# Drosophila melanogaster Nab2 – Zinc finger CCCH domain-containing protein 14

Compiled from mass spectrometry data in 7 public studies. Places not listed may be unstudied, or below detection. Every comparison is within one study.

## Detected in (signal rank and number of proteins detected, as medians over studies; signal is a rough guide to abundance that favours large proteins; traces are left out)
* S2R+ cells  #2500 of 4200 (1 study)
* head  #3500 of 5800 (2 studies, 2800 to 4200)
* testis  #3600 of 5700 (1 study)

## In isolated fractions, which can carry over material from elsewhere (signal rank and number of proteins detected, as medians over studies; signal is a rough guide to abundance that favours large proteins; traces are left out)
* Kc167 cells, nucleus  #870 of 3600 (1 study)

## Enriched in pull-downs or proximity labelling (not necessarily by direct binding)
* NeutrAvidin pull-downs of biotinylated proteins from fat body of Drosophila melanogaster larvae 0 h after wing imaginal disc ablation | Golgi Mgat2-TurboID vs cytosolic V5-TurboID labeling | 6.7x (n=3)
* NeutrAvidin pull-downs of biotinylated proteins from fat body of Drosophila melanogaster larvae 0 h after wing imaginal disc ablation | ER BirA*G3-ER vs cytosolic V5-TurboID labeling | 15x (n=3)

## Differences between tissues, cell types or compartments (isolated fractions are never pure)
* Drosophila melanogaster | jump muscle vs flight muscle | 1.8x higher (n=2)